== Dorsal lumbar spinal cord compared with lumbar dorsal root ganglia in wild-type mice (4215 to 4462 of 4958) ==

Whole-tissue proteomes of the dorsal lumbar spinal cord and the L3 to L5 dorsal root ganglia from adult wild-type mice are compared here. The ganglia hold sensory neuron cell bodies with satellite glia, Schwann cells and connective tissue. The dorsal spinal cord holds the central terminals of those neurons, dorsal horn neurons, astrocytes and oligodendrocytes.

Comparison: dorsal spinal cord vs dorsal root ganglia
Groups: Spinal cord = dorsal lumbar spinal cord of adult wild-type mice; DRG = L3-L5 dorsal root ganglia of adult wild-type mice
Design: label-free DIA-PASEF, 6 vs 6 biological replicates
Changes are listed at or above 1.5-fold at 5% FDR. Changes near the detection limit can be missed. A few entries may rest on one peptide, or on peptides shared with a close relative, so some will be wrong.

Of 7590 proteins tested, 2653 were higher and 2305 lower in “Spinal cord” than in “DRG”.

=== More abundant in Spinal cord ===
Integrin beta-8 (Itgb8)	1.8×, 6/6 agree
Vacuolar protein sorting-associated protein 8 homolog (Vps8)	1.8×, 6/6 agree
GRB2-associated and regulator of MAPK protein (Garem1)	1.8×, 6/6 agree
Sphingomyelin phosphodiesterase 3 (Smpd3)	1.8×, 6/6 agree
BAR/IMD domain-containing adapter protein 2 (Baiap2)	1.8×, 6/6 agree
Angiomotin (Amot)	1.8×, 6/6 agree
Ras-related protein Rab-5A (Rab5a/Rab5b/Rab5c)	1.8×, 6/6 agree
Metastasis-associated protein MTA3 (Mta3)	1.8×, 6/6 agree
WD repeat-containing protein 13 (Wdr13)	1.8×, 6/6 agree
E3 ubiquitin-protein ligase ARIH2 (Arih2)	1.8×, 6/6 agree
Mitochondrial translation release factor in rescue (Mtrfr)	1.8×, 6/6 agree
Rho guanine nucleotide exchange factor 7 (Arhgef7)	1.8×, 6/6 agree
Macf1	1.8×, 6/6 agree
Mechanosensitive cation channel TMEM63A (Tmem63a)	1.8×, 6/6 agree
ADP-ribosylation factor-like protein 15 (Arl15)	1.8×, 6/6 agree
Arpin (Arpin)	1.8×, 6/6 agree
KICSTOR complex protein SZT2 (Szt2)	1.8×, 6/6 agree
ATP-dependent 6-phosphofructokinase, liver type (Pfkl/Pfkp)	1.8×, 6/6 agree
Adenosine 5'-monophosphoramidase HINT1 (Hint1)	1.8×, 6/6 agree
Acireductone dioxygenase (Adi1)	1.7×, 6/6 agree
Isochorismatase domain-containing protein 2A (Isoc2a)	1.7×, 6/6 agree
Cytochrome c oxidase assembly protein COX20, mitochondrial (Cox20)	1.7×, 6/6 agree
Complexin-1 (Cplx1)	1.7×, 6/6 agree
Astrotactin-2 (Astn2)	1.7×, 6/6 agree
Endothelin-converting enzyme 2 (Ece2/Eef1akmt4-Ece2)	1.7×, 6/6 agree
Dynamin-like GTPase OPA1, mitochondrial (Opa1)	1.7×, 6/6 agree
Bcl-2-like protein 2 (Bcl2l2)	1.7×, 6/6 agree
Large ribosomal subunit protein mL53 (Mrpl53)	1.7×, 6/6 agree
AP-4 complex accessory subunit RUSC1 (Rusc1)	1.7×, 6/6 agree
WD repeat and FYVE domain-containing protein 1 (Wdfy1)	1.7×, 6/6 agree
Tumor protein D54 (Tpd52l2)	1.7×, 6/6 agree
Coiled-coil domain-containing protein 93 (Ccdc93)	1.7×, 6/6 agree
Protein FAM234B (Fam234b)	1.7×, 6/6 agree
Tetratricopeptide repeat protein 39A (Ttc39a)	1.7×, 6/6 agree
S-methyl-5'-thioadenosine phosphorylase (Mtap)	1.7×, 6/6 agree
Actin-related protein 2/3 complex subunit 3 (Arpc3)	1.7×, 6/6 agree
Cyclin-dependent kinase 16 (Cdk16/Cdk17)	1.7×, 6/6 agree
CXXC motif containing zinc binding protein (Czib)	1.7×, 6/6 agree
Serine/threonine-protein phosphatase PP1-beta catalytic subunit (Ppp1cb)	1.7×, 6/6 agree
Peripheral plasma membrane protein CASK (Cask)	1.7×, 6/6 agree
Mitochondrial proton/calcium exchanger protein (Letm1)	1.7×, 6/6 agree
Gamma-aminobutyric acid receptor-associated protein-like 2 (Gabarapl2)	1.7×, 6/6 agree
Serine/threonine-protein phosphatase CPPED1 (Cpped1)	1.7×, 6/6 agree
Tryptophan--tRNA ligase, mitochondrial (Wars2)	1.7×, 6/6 agree
MTOR-associated protein MEAK7 (Meak7)	1.7×, 6/6 agree
Neuroendocrine convertase 2 (Pcsk2)	1.7×, 6/6 agree
Zinc transporter ZIP10 (Slc39a10)	1.7×, 6/6 agree
Ubiquinol-cytochrome c reductase complex assembly factor 1 (Uqcc1)	1.7×, 6/6 agree
SCY1-like protein 2 (Scyl2)	1.7×, 6/6 agree
ADP-ribosylation factor-like protein 4C (Arl4c)	1.7×, 6/6 agree
GRB2-associated-binding protein 2 (Gab2)	1.7×, 6/6 agree
Y+L amino acid transporter 2 (Slc7a6)	1.7×, 6/6 agree
Dihydropyrimidinase-related protein 4 (Dpysl4)	1.7×, 6/6 agree
NADH dehydrogenase [ubiquinone] 1 alpha subcomplex subunit 8 (Ndufa8)	1.7×, 6/6 agree
P2Y purinoceptor 12 (P2ry12)	1.7×, 6/6 agree
Apoptosis-associated speck-like protein containing a CARD (Pycard)	1.7×, 6/6 agree
Reactive oxygen species modulator 1 (Romo1)	1.7×, 6/6 agree
Prolyl endopeptidase FAP (Fap)	1.7×, 4/4 agree
Potassium channel subfamily K member 1 (Kcnk1)	1.7×, 6/6 agree
Tyrosine-protein kinase ABL2 (Abl2)	1.7×, 6/6 agree
Serine/threonine-protein phosphatase 6 regulatory subunit 2 (Ppp6r2)	1.7×, 6/6 agree
Protein enabled homolog (Enah)	1.7×, 6/6 agree
COP9 signalosome complex subunit 4 (Cops4)	1.7×, 6/6 agree
Methylcrotonoyl-CoA carboxylase beta chain, mitochondrial (Mccc2)	1.7×, 6/6 agree
SH2/SH3 adapter protein Nck1 (Nck1)	1.7×, 6/6 agree
Protein tyrosine phosphatase type IVA 1 (Ptp4a1/Ptp4a2)	1.7×, 6/6 agree
Protein tweety homolog 1 (Ttyh1)	1.7×, 6/6 agree
Mitochondrial import inner membrane translocase subunit Tim10 B (Timm10b)	1.7×, 6/6 agree
Endoplasmic reticulum resident protein 44 (Erp44)	1.7×, 6/6 agree
Pantothenate kinase 2, mitochondrial (Pank2)	1.7×, 6/6 agree
Ras-related C3 botulinum toxin substrate 3 (Rac3)	1.7×, 6/6 agree
Active breakpoint cluster region-related protein (Abr)	1.7×, 6/6 agree
Protocadherin beta-14 (Pcdhb14/Pcdhb6)	1.7×, 6/6 agree
Protein flightless-1 homolog (Flii)	1.7×, 6/6 agree
Pyruvate dehydrogenase phosphatase regulatory subunit, mitochondrial (Pdpr)	1.7×, 6/6 agree
Exonuclease 3'-5' domain-containing protein 2 (Exd2)	1.7×, 6/6 agree
E3 ubiquitin-protein ligase RBX1 (Rbx1)	1.7×, 6/6 agree
AP-2 complex subunit alpha-2 (Ap2a2)	1.7×, 6/6 agree
Vacuolar protein sorting-associated protein VTA1 homolog (Vta1)	1.7×, 6/6 agree
Macrophage migration inhibitory factor (Mif)	1.7×, 6/6 agree
Glutaryl-CoA dehydrogenase, mitochondrial (Gcdh)	1.7×, 6/6 agree
G-protein coupled receptor-associated sorting protein 1 (Gprasp1)	1.7×, 6/6 agree
Dual specificity mitogen-activated protein kinase kinase 6 (Map2k6)	1.7×, 6/6 agree
Autophagy protein 5 (Atg5)	1.7×, 6/6 agree
Semaphorin-4F (Sema4f)	1.7×, 6/6 agree
GTPase KRas (Kras)	1.7×, 6/6 agree
Alcohol dehydrogenase class-3 (Adh5)	1.7×, 6/6 agree
Huntingtin (Htt)	1.7×, 6/6 agree
Transmembrane protein 160 (Tmem160)	1.7×, 6/6 agree
Tropomodulin-2 (Tmod2)	1.7×, 6/6 agree
Cyclin-dependent kinase 17 (Cdk17)	1.7×, 6/6 agree
Protein FAM114A2 (Fam114a2)	1.7×, 6/6 agree
BolA-like protein 1 (Bola1)	1.7×, 6/6 agree
Spermidine synthase (Srm)	1.7×, 6/6 agree
DNA mismatch repair protein Msh6 (Msh6)	1.7×, 6/6 agree
Dynein axonemal light chain 1 (Dnal1)	1.7×, 6/6 agree
Ryanodine receptor 2 (Ryr2)	1.7×, 6/6 agree
Adapter molecule crk (Crk)	1.7×, 6/6 agree
COMM domain-containing protein 6 (Commd6)	1.7×, 6/6 agree
Ras-related protein M-Ras (Mras)	1.7×, 6/6 agree
Cadherin-24 (Cdh24)	1.7×, 5/5 agree
BAG family molecular chaperone regulator 5 (Bag5)	1.7×, 6/6 agree
Sentrin-specific protease 8 (Senp8)	1.7×, 6/6 agree
Acetyl-CoA acetyltransferase, mitochondrial (Acat1)	1.7×, 6/6 agree
Merlin (Nf2)	1.7×, 6/6 agree
CDGSH iron-sulfur domain-containing protein 3, mitochondrial (Cisd3)	1.7×, 6/6 agree
Tubulin beta-3 chain (Tubb3/Tubb4a/Tubb4b/…)	1.7×, 6/6 agree
Protein DOP1A (Dop1a)	1.7×, 6/6 agree
sn-1-specific diacylglycerol lipase ABHD11 (Abhd11)	1.7×, 6/6 agree
Mitochondrial import inner membrane translocase subunit TIM16 (Pam16)	1.7×, 6/6 agree
Electrogenic aspartate/glutamate antiporter SLC25A13, mitochondrial (Slc25a13)	1.7×, 6/6 agree
DNA-directed RNA polymerase, mitochondrial (Polrmt)	1.7×, 5/5 agree
Drebrin-like protein (Dbnl)	1.7×, 6/6 agree
RNA polymerase-associated protein RTF1 homolog (Rtf1)	1.7×, 6/6 agree
COP9 signalosome complex subunit 5 (Cops5)	1.7×, 6/6 agree
Anamorsin (Ciapin1)	1.7×, 6/6 agree
Reelin (Reln)	1.7×, 6/6 agree
Neuronal vesicle trafficking-associated protein 1 (Nsg1)	1.7×, 6/6 agree
Vacuole membrane protein 1 (Vmp1)	1.7×, 6/6 agree
Ubiquinone biosynthesis monooxygenase COQ6, mitochondrial (Coq6)	1.7×, 6/6 agree
Glycogen synthase kinase-3 alpha (Gsk3a/Gsk3b)	1.7×, 6/6 agree
Mtnd2	1.7×, 6/6 agree
Trafficking protein particle complex subunit 4 (Trappc4)	1.7×, 6/6 agree
Distal membrane-arm assembly complex protein 1 (Dmac1)	1.7×, 6/6 agree

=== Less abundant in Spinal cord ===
V-type proton ATPase 116 kDa subunit a 2 (Atp6v0a2)	1.7×, 6/6 agree
N-acetylaspartylglutamate synthase A (Rimkla)	1.7×, 6/6 agree
Solute carrier family 25 member 35 (Slc25a35)	1.7×, 6/6 agree
Carnitine O-palmitoyltransferase 1, liver isoform (Cpt1a)	1.7×, 6/6 agree
Protein phosphatase 1 regulatory subunit 37 (Ppp1r37)	1.7×, 6/6 agree
Adhesion G protein-coupled receptor B2 (Adgrb2)	1.7×, 6/6 agree
Small ubiquitin-related modifier 1 (Sumo1)	1.7×, 6/6 agree
Mitochondrial ribosome-associated GTPase 1 (Mtg1)	1.7×, 6/6 agree
WAS/WASL-interacting protein family member 3 (Wipf3)	1.7×, 5/5 agree
Large ribosomal subunit protein eL36 (Rpl36)	1.7×, 6/6 agree
26S proteasome non-ATPase regulatory subunit 11 (Psmd11)	1.7×, 6/6 agree
Copine-6 (Cpne6)	1.7×, 6/6 agree
Allograft inflammatory factor 1-like (Aif1l)	1.7×, 6/6 agree
tRNA (guanine(26)-N(2))-dimethyltransferase (Trmt1)	1.7×, 6/6 agree
Lysine--tRNA ligase (Kars1)	1.7×, 6/6 agree
Arginine and glutamate-rich protein 1 (Arglu1)	1.7×, 6/6 agree
Cytosolic 5'-nucleotidase 3A (Nt5c3a)	1.7×, 6/6 agree
Protein KHNYN (Khnyn)	1.7×, 6/6 agree
Transmembrane protein 201 (Tmem201)	1.7×, 6/6 agree
ATP-dependent RNA helicase A (Dhx9)	1.7×, 6/6 agree
ADP-ribosylation factor-like protein 6-interacting protein 4 (Arl6ip4)	1.7×, 6/6 agree
Cytosolic 5'-nucleotidase 1A (Nt5c1a)	1.7×, 6/6 agree
Delphilin (Grid2ip)	1.7×, 6/6 agree
Acyl-CoA 6-desaturase (Fads2)	1.7×, 6/6 agree
Tudor domain-containing protein 3 (Tdrd3)	1.7×, 6/6 agree
Myocyte-specific enhancer factor 2D (Mef2d)	1.7×, 6/6 agree
Chromobox protein homolog 1 (Cbx1)	1.7×, 6/6 agree
Calcineurin B homologous protein 3 (Tesc)	1.7×, 6/6 agree
Erlin-2 (Erlin2)	1.7×, 6/6 agree
RNA-splicing ligase RtcB homolog (Rtcb)	1.7×, 6/6 agree
Serine/threonine-protein kinase VRK3 (Vrk3)	1.7×, 6/6 agree
Sodium/potassium-transporting ATPase subunit gamma (Fxyd2)	1.7×, 6/6 agree
Polypeptide N-acetylgalactosaminyltransferase 2 (Galnt2)	1.7×, 6/6 agree
Mapk-regulated corepressor-interacting protein 1 (Mcrip1)	1.7×, 6/6 agree
Bzw2	1.7×, 6/6 agree
Ubiquitin-associated protein 2 (Ubap2)	1.7×, 6/6 agree
Cilia- and flagella-associated protein 20 (Cfap20)	1.7×, 6/6 agree
UV excision repair protein RAD23 homolog B (Rad23b)	1.7×, 6/6 agree
Ceramide synthase 2 (Cers2)	1.7×, 6/6 agree
Myosin light polypeptide 6 (Myl6/Myl6b)	1.7×, 6/6 agree
Copper transport protein ATOX1 (Atox1)	1.7×, 6/6 agree
CDK5 regulatory subunit-associated protein 3 (Cdk5rap3)	1.7×, 6/6 agree
Cathepsin F (Ctsf)	1.7×, 6/6 agree
DENN domain-containing protein 4C (Dennd4c)	1.7×, 6/6 agree
Nardilysin (Nrdc)	1.7×, 6/6 agree
Lanosterol synthase (Lss)	1.7×, 6/6 agree
Up-regulator of cell proliferation (Urgcp)	1.7×, 6/6 agree
Transmembrane emp24 domain-containing protein 5 (Tmed5)	1.7×, 6/6 agree
Endoplasmic reticulum lectin 1 (Erlec1)	1.7×, 6/6 agree
Telomerase-binding protein EST1A (Smg6)	1.7×, 6/6 agree
Membrane protein FAM174A (Fam174a)	1.7×, 6/6 agree
Heterogeneous nuclear ribonucleoprotein A0 (Hnrnpa0)	1.7×, 6/6 agree
Actin, cytoplasmic 2 (Actg1)	1.7×, 3/3 agree
ATP-dependent RNA helicase DDX42 (Ddx42)	1.7×, 6/6 agree
DnaJ homolog subfamily B member 14 (Dnajb14)	1.7×, 6/6 agree
Protein misato homolog 1 (Msto1)	1.7×, 6/6 agree
VIP36-like protein (Lman2l)	1.7×, 6/6 agree
Regulator of chromosome condensation (Rcc1)	1.7×, 6/6 agree
DET1- and DDB1-associated protein 1 (Dda1)	1.7×, 6/6 agree
Mitogen-activated protein kinase 3 (Mapk3)	1.7×, 6/6 agree
Smim4	1.7×, 4/4 agree
ADP-ribosylation factor-like protein 1 (Arl1)	1.7×, 6/6 agree
Protein canopy homolog 3 (Cnpy3)	1.7×, 6/6 agree
Methyl-CpG-binding domain protein 2 (Mbd2)	1.7×, 6/6 agree
Kinesin-like protein KIF21A (Kif21a)	1.7×, 6/6 agree
Transmembrane protein 120A (Tmem120a)	1.7×, 6/6 agree
THO complex subunit 2 (Thoc2)	1.7×, 6/6 agree
Translation machinery-associated protein 16 (Tma16)	1.7×, 6/6 agree
A-type voltage-gated potassium channel KCND1 (Kcnd1)	1.6×, 6/6 agree
N-terminal EF-hand calcium-binding protein 1 (Necab1)	1.6×, 6/6 agree
GTP-binding protein Rit1 (Rit1)	1.6×, 6/6 agree
E3 ubiquitin-protein ligase CHIP (Stub1)	1.6×, 6/6 agree
Phospholipid scramblase 3 (Plscr3)	1.6×, 6/6 agree
Nuclear factor 1 B-type (Nfib)	1.6×, 6/6 agree
Menin (Men1)	1.6×, 6/6 agree
Signal peptidase complex subunit 1 (Spcs1)	1.6×, 6/6 agree
Protein transport protein Sec24A (Sec24a)	1.6×, 6/6 agree
Glycoprotein endo-alpha-1,2-mannosidase-like protein (Maneal)	1.6×, 6/6 agree
Leucine-rich repeat-containing protein 75A (Lrrc75a)	1.6×, 6/6 agree
Integrator complex subunit 3 (Ints3)	1.6×, 6/6 agree
Double-stranded RNA-binding protein Staufen homolog 1 (Stau1)	1.6×, 6/6 agree
Chaperone Ric-8A (Ric8a)	1.6×, 6/6 agree
Probable U3 small nucleolar RNA-associated protein 11 (Utp11)	1.6×, 6/6 agree
Trans-1,2-dihydrobenzene-1,2-diol dehydrogenase (Dhdh)	1.6×, 6/6 agree
Histone deacetylase 3 (Hdac3)	1.6×, 6/6 agree
Glutamyl aminopeptidase (Enpep)	1.6×, 6/6 agree
GDP-fucose protein O-fucosyltransferase 1 (Pofut1)	1.6×, 6/6 agree
Neuferricin (Cyb5d2)	1.6×, 6/6 agree
Ran GTPase-activating protein 1 (Rangap1)	1.6×, 6/6 agree
GSK3B-interacting protein (Gskip)	1.6×, 6/6 agree
Disintegrin and metalloproteinase domain-containing protein 10 (Adam10)	1.6×, 6/6 agree
Heterogeneous nuclear ribonucleoprotein L (Hnrnpl)	1.6×, 6/6 agree
STARD3 N-terminal-like protein (Stard3nl)	1.6×, 6/6 agree
Disabled homolog 2 (Dab2)	1.6×, 6/6 agree
Carboxy-terminal domain RNA polymerase II polypeptide A small phosphatase 1 (Ctdsp1)	1.6×, 6/6 agree
F-BAR and double SH3 domains protein 1 (Fchsd1)	1.6×, 6/6 agree
SNARE-associated protein Snapin (Snapin)	1.6×, 6/6 agree
ER membrane protein complex subunit 4 (Emc4)	1.6×, 6/6 agree
WAS/WASL-interacting protein family member 1 (Wipf1)	1.6×, 5/5 agree
Protein spire homolog 2 (Spire2)	1.6×, 5/5 agree
Spermatogenesis-associated protein 13 (Spata13)	1.6×, 6/6 agree
N-acetylglucosamine-6-phosphate deacetylase (Amdhd2)	1.6×, 6/6 agree
Ribosomal RNA small subunit methyltransferase NEP1 (Emg1)	1.6×, 5/5 agree
DNA-directed RNA polymerase III subunit RPC4 (Polr3d)	1.6×, 5/5 agree
Double zinc ribbon and ankyrin repeat-containing protein 1 (Dzank1)	1.6×, 6/6 agree
mRNA turnover protein 4 homolog (Mrto4)	1.6×, 6/6 agree
Ubiquitin carboxyl-terminal hydrolase 34 (Usp34)	1.6×, 6/6 agree
Zinc finger MYM-type protein 4 (Zmym4)	1.6×, 6/6 agree
Prostate tumor-overexpressed gene 1 protein homolog (Ptov1)	1.6×, 5/5 agree
Kinesin-like protein KIF3C (Kif3c)	1.6×, 6/6 agree
Sphingomyelin phosphodiesterase 4 (Smpd4)	1.6×, 6/6 agree
Annexin A7 (Anxa7)	1.6×, 6/6 agree
T-cell activation inhibitor, mitochondrial (TCAIM)	1.6×, 6/6 agree
Receptor-type tyrosine-protein phosphatase F (Ptprf)	1.6×, 6/6 agree
Rho GTPase-activating protein 20 (Arhgap20)	1.6×, 3/3 agree
Small ubiquitin-related modifier 3 (Sumo3)	1.6×, 6/6 agree
Zinc finger protein ubi-d4 (Dpf2)	1.6×, 6/6 agree
Nonsense-mediated mRNA decay factor SMG8 (Smg8)	1.6×, 6/6 agree
Poly(rC)-binding protein 4 (Pcbp4)	1.6×, 6/6 agree
Cytochrome P450 2J6 (Cyp2j6)	1.6×, 6/6 agree
Sister chromatid cohesion protein PDS5 homolog A (Pds5a)	1.6×, 6/6 agree
Lysosome membrane protein 2 (Scarb2)	1.6×, 6/6 agree
Cytosolic Fe-S cluster assembly factor NUBP1 (Nubp1)	1.6×, 6/6 agree
Transcriptional repressor CTCF (Ctcf)	1.6×, 4/4 agree